## DNA helicase (uvrD), Pseudomonas aeruginosa

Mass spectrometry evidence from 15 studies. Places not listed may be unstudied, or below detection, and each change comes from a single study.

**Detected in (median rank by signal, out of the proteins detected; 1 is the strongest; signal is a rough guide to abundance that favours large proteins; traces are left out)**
- cultured cells (Pseudomonas aeruginosa with Pseudomonas phage phiKZ)  rank 660 of 3000 (2 studies, 430 to 890)
- cultured cells (Pseudomonas aeruginosa with Pseudomonas phage WCHPA-P1)  rank 720 of 3400 (1 study)
- cultured cells  rank 940 of 2800 (13 studies, middle half 820 to 1400)
- intracellular in epithelial cells (Pseudomonas aeruginosa with Homo sapiens)  rank 2000 of 4200 (1 study)

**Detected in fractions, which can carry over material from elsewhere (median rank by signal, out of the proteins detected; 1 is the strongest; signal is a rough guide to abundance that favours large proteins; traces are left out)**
- cultured cells, polyphosphate granule-enriched pellet  rank 170 of 720 (1 study)

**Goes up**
- nutrient-replete growth vs 48 h nitrogen starvation [Pseudomonas aeruginosa UCBPP-PA14 cells in MOPS minimal medium]: 2.9x (n=4)

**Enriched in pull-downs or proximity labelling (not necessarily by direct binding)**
- 100 µM D3 probe enrichment vs DMSO [streptavidin enrichments of D3 probe-labelled proteins from Pseudomonas aeruginosa PAO1 cells]: 2x (n=4)